**Whole-blood metabolites in maple syrup urine disease versus healthy controls (negative-ion LC-MS)**

Maple syrup urine disease is an inherited defect of the branched-chain alpha-ketoacid dehydrogenase complex. Because of the defect, leucine, isoleucine and valine and their ketoacids cannot be broken down normally. Whole blood from patients managed on a diet restricted in branched-chain amino acids was compared with blood from healthy controls, using reversed-phase LC-MS in negative ion mode.

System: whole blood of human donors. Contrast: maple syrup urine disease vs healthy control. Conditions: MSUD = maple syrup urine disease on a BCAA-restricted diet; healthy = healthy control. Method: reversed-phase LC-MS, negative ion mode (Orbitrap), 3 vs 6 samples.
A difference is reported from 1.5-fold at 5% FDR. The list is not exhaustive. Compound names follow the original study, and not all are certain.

Of 75 compounds tested, 3 were higher and 1 lower in “MSUD” than in “healthy”.

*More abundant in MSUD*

| molecule | fold | same direction in |
| --- | --- | --- |
| 4-Methyl-2-oxopentanoic acid or 3-Methyl-2-oxopentanoic acid | 3.9x | 3/3 |
| 3-Methyl-2-oxobutanoic acid | 3.6x | 3/3 |
| 5-Hydroxyindoleacetic acid | 3.1x | 3/3 |

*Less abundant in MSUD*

| metabolite | fold | same direction in |
| --- | --- | --- |
| Cytidine | 5.3x | 3/3 |

The ketoacids of leucine or isoleucine and of valine, which are the direct substrates of the deficient enzyme complex, are the clearest elevations. They stay high even though the patients follow a restricted diet. Blood from patients who received a liver transplant shows a similar shift.